Neurospora crassa Gamma-butyrobetaine dioxygenase (NCU12046)

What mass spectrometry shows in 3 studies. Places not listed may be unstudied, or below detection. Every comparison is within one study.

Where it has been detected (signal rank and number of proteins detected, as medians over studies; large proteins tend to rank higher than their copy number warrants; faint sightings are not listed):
mycelium; rank 740 of 3600 (1 study)
conidia; rank 990 of 3600 (1 study)
cultured cells; rank 1700 of 3200 (2 studies)